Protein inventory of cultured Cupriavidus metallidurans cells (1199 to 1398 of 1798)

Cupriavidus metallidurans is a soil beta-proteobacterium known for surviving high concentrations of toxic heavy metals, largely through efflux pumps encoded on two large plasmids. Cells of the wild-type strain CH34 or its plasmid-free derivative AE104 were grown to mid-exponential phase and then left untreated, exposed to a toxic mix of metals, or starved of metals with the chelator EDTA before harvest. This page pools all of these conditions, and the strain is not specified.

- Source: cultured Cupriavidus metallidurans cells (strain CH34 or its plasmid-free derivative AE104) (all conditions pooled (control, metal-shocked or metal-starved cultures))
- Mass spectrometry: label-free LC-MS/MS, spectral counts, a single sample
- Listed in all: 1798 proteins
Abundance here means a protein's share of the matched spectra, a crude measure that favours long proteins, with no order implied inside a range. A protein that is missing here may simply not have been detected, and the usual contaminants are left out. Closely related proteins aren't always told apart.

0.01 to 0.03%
Amino-acid acetyltransferase (argAB); Malonyl-[acyl-carrier protein] O-methyltransferase (bioC); Extra-cytoplasmic solute receptor (bugT); Two component transcriptional regulator, LuxR family (Receiver domain) (BvgA-like) (bvgA); Shikimate kinase (bzdR); Multifunctional CCA protein (cca); Chemotaxis protein CheA (cheA); Protein phosphatase CheZ (cheZ); Cold shock-like protein CspA (csp); Haloacetate dehalogenase H-1 (dehH1); Chromosomal replication initiator protein DnaA (dnaA); DNA polymerase III subunit epsilon (dnaQ); Thiol-disulfide isomerase-like protein (dsbX); dUTP diphosphatase (dut); GTP cyclohydrolase I (folE); Hydro-lyases, Fe-S type, tartrate/fumarate subfamily, beta region (fumB); Glycolate oxidase subunit, FAD-linked (glcD); Glucokinase (glk); DNA-binding transcriptional regulator NtrC (glnG); citrate synthase (unknown stereospecificity) (gltA2); Glycerol-3-phosphate dehydrogenase [NAD(P)+] (gpsA); Glutaredoxin (grxC); General secretory pathway component, cryptic (gspD); Glutamyl-tRNA reductase (hemA); Coproporphyrinogen-III oxidase (hemN); Phosphoribosyl-ATP pyrophosphatase (hisE); Heat-inducible transcription repressor HrcA (hrcA).
ATP-dependent protease subunit HslV (hslV); Leucine/isoleucine/valine transporter subunit, ATP-binding component of ABC superfamily (livF5); Esterase/lipase/thioesterase (llpE); Lipopolysaccharide export system protein LptA (lptA); L-threonine aldolase (ltaA); tRNA dimethylallyltransferase (miaA); tRNA-2-methylthio-N(6)-dimethylallyladenosine synthase (miaB); Molybdopterin-guanine dinucleotide biosynthesis protein B (mobB); ATPase, AAA_3 family MoxR-like ATPase (moxR); 8-oxo-dGTP diphosphatase (mutT); NADH-quinone oxidoreductase subunit B (nuoB); Outer membrane protein, OmpA/MotB family(Modular protein) (ompA); Anthranilate/para-aminobenzoate synthase component I (pabB); Poly(A) polymerase I (pcnB); Glycoside-hydrolase family GH114 TIM-barrel domain-containing protein (pelA); Phosphate regulon transcriptional regulatory protein PhoB (phoB); phospholipase C (plcN); Replication restart protein PriB (priB); 6-carboxy-5,6,7,8-tetrahydropterin synthase (ptpS); Ribosome-binding factor A (rbfA); Dienelactone hydrolase or related enzyme (Rmet_0047); Transcriptional regulator, IclR-family (Rmet_0082); Sulfurtransferase (Rhodanese-like protein) (Rmet_0086); Periplasmic metal ion binding protein (Rmet_0100); Outer membrane receptor, TonB dependent (Rmet_0123); 3-deoxy-D-manno-oct-2-ulosonic acid (Kdo) hydroxylase (Rmet_0157); Lipoprotein (Rmet_0185).
SAM-dependent methyltransferase (Rmet_0223); Phosphotransferase system, fructose-specific component IIA (Rmet_0244); Methyltransferase (Rmet_0284); Nucleotide-binding protein Rmet_0297 (Rmet_0297); Phosphate starvation-inducible protein PsiF (Rmet_0298); Regulatory protein, IclR family (Rmet_0337); Histidine triad (HIT) protein (Rmet_0368); Uncharacterized protein (Rmet_0431); Nucleoside-diphosphate-sugar pyrophosphorylase (Rmet_0433); Predicted phosphotransferase to Ser/Thr protein kinases (Rmet_0435); DUF2889 domain-containing protein (Rmet_0468); DNA-binding transcriptional regulator (LysR-family) (Rmet_0528); Alcohol dehydrogenase, zinc-containing (Rmet_0545); Nucleoside 2-deoxyribosyltransferase (Rmet_0577); hydroxymethylglutaryl-CoA lyase (Rmet_0607); Acyl-CoA synthetase (AMP-forming)/AMP-acid ligase II (Rmet_0610); Phospholipase D family protein (Rmet_0627); YceI-like periplasmic protein (Rmet_0815); IclR-family transcriptional regulator (Rmet_0840); DUF924 domain-containing protein (Rmet_0900); GDP-mannose pyrophosphatase (Rmet_0942); UPF0246 protein Rmet_0978 (Rmet_0978); Transcriptional regulator, TetR family (Rmet_1013); Ferritin-like domain-containing protein (Rmet_1060); Class I SAM-dependent methyltransferase (Rmet_1067); Alpha/beta hydrolase fold:Thioesterase (Rmet_1133); Purine nucleoside phosphorylase (Rmet_1354).
Type-4 uracil-DNA glycosylase (Rmet_1397); Regulator RcnB of Ni and Co efflux (Rmet_1418); Transcriptional regulator AbiEi antitoxin N-terminal domain-containing protein (Rmet_1561); Nucleotidyl transferase AbiEii/AbiGii toxin family protein (Rmet_1562); DUF2239 family protein (Rmet_1569); Proline-rich protein (Rmet_1576); Regulatory protein, MarR family (Rmet_1601); DNA-binding response regulator in two-component regulatory system (Rmet_1627); Uncharacterized protein (Rmet_1780); Predicted acyltransferase (Rmet_1833); Transcriptional regulator, GntR-family (Rmet_1834); Nucleoside-diphosphate-sugar epimerase (Rmet_1840); SDR family oxidoreductase (Rmet_1846); Ribulose-5-phosphate 4-epimerase or aldolase (Rmet_1848); Short-chain dehydrogenase/reductase SDR (Rmet_1851); Transcriptional regulator, LacI-family (Rmet_1905); Uncharacterized protein (Rmet_1925); DUF3830 family protein (Rmet_1938); Uncharacterized protein (Rmet_1971); AFG1-like ATPase (Rmet_2047); Ancillary SecYEG translocon subunit (Rmet_2104); 3'-5' exonuclease (Rmet_2114); Major surface protein 3 (Rmet_2133); Acid-CoA ligase (Rmet_2198); Cysteine dioxygenase type I (Rmet_2216); Nucleoside diphosphate hydrolase protein (NUDIX) (Rmet_2237); Uncharacterized protein (Rmet_2343).
Excisionase (Rmet_2344); RES domain-containing protein (Rmet_2362); Protein-arginine rhamnosyltransferase (Rmet_2411); Uncharacterized protein (Rmet_2450); FAD assembly factor SdhE (Rmet_2482); Glyoxalase-like domain-containing protein (Rmet_2508); Sulfatase-modifying factor enzyme-like domain-containing protein (Rmet_2565); Dinucleotide-utilizing enzyme involved in molybdopterin and thiamine biosynthesis (Rmet_2639); Flavin reductase-like, FMN-binding protein (Rmet_2646); Heat shock protein (HslJ-like) (Rmet_2713); Arylformamidase (Rmet_2822); Histone H1-like protein HC2 (Rmet_3071); Lytic transglycosylase (Rmet_3099); Ubiquinone biosynthesis hydroxylase, UbiH/UbiF/VisC/COQ6 family (Rmet_3191); Transcriptional regulator, HxlR-type (Rmet_3217); Carbohydrate-binding family V/XII (Rmet_3219); Diadenosine tetraphosphate (Ap4A) hydrolase or other HIT (Histidine triad) family hydrolase (Rmet_3238); Multi-ubiquitin domain-containing protein (Rmet_3358); Transcriptional regulator, GntR-family (Rmet_3445); Metalloprotease (Rmet_3453); Enoyl-CoA hydratase domain-containing protein 3, mitochondrial (Rmet_3470); Cytochrome c family protein (Rmet_3473); Two component transcriptional regulator, LuxR family (Rmet_3576); Transcriptional regulator, MarR family (Rmet_3643); 3-oxoacid CoA-transferase, subunit B (Rmet_3668); Short-chain dehydrogenase/reductase SDR (Rmet_3670); Response regulator receiver domain protein (CheY-like) (Rmet_3680).
Response regulator, OmpR-family (Rmet_4162); NAD-dependent epimerase/dehydratase (Rmet_4170); DUF4433 domain-containing protein (Rmet_4193); 4-oxalmesaconate hydratase (Rmet_4204); Glyoxalase/bleomycin resistance protein/dioxygenase (Rmet_4285); FAD-dependent pyridine nucleotide-disulphide oxidoreductase (Rmet_4310); 3-oxoacyl-(Acyl-carrier-protein) synthase II (Rmet_4389); Transcriptional regulator, GntR family (Rmet_4416); 6-phosphogluconate dehydrogenase, NAD-binding (Rmet_4431); DUF1697 domain-containing protein (Rmet_4434); N-acyl-D-amino-acid deacylase (Rmet_4439); Transcriptional regulator, GntR family (Rmet_4447); Type III secretion system flagellar brake protein YcgR PilZN domain-containing protein (Rmet_4508); Transcriptional regulator HxlR family (Rmet_4546); HTH-type transcriptional regulator MetR (Rmet_4563); Cyclase family protein (Rmet_4678); CREA signal peptide protein (Rmet_4747); Transcriptional regulator, LysR family (Rmet_4869); Uncharacterized protein (Rmet_4899); Antibiotic biosynthesis monooxygenase (Rmet_5004); Thioesterase (Rmet_5117); Esterase putative phenylacetic acid degradation-related (Rmet_5184); Transcriptional regulator, GntR family (Rmet_5213); HTH marR-type domain-containing protein (Rmet_5231); Phytanoyl-CoA dioxygenase (Rmet_5239); Class I SAM-dependent methyltransferase (Rmet_5240); Pyridoxamine 5'-phosphate oxidase N-terminal domain-containing protein (Rmet_5353).
Transcriptional regulator, TetR family (Rmet_5412); Enoyl-CoA hydratase/isomerase (Rmet_5431); 2-nitropropane dioxygenase, NPD (Rmet_5434); DUF6471 domain-containing protein (Rmet_5461); Transcriptional regulator, GntR family (Rmet_5470); ATP-dependent endonuclease (Rmet_5488); Transcriptional regulator, GntR-family (HTH) (Rmet_5531); Transcriptional regulator, GntR family (Rmet_5550); Hydrolase of the alpha/beta superfamily (Rmet_5597); DUF2271 domain-containing protein (Rmet_5639); Nuclear transport factor 2 family protein (Rmet_5654); Gluconate 5-dehydrogenase (5-keto-D-gluconate 5-reductase) (Rmet_5878); Acyl-CoA dehydrogenase-like protein (Rmet_5908); DUF1439 domain-containing protein (Rmet_5923); DUF3460 domain-containing protein (Rmet_6558); Transcriptional regulator (GntR-family) (Rmet_6647); Large ribosomal subunit protein uL18 (rplR); Small ribosomal subunit protein bS16 (rpsP); Small ribosomal subunit protein bS21B (rpsU2); Ribosomal RNA small subunit methyltransferase G (rsmG); Holliday junction branch migration complex subunit RuvA (ruvA); Transcriptional regulator, TetR family (shcR); Phosphohistidine phosphatase (sixA); SsrA-binding protein (smpB); Sulfite:cytochrome c oxidoreductase subunit B (sorB); N-(5'-phosphoribosyl)anthranilate isomerase (trpF); Ubiquinone biosynthesis accessory factor UbiJ (ubiJ).
Universal stress protein (uspA7); UvrABC system protein A (uvrA2); UvrABC system protein B (uvrB); Xanthine dehydrogenase, iron-sulfur cluster and FAD-binding subunit A (xdhA); RNA-binding protein (ybcJ); DNA-binding transcriptional regulator (ydcN); L-threonate dehydrogenase (ygbJ); Oxidoreductase, Zn-dependent and NAD(P)-binding protein (yhdH); tRNA (cytidine(34)-2'-O)-methyltransferase (yibK); Hydroxyacid oxidoreductase (Fe-S centre) (ykgE); ATP-dependent helicase (yoaA).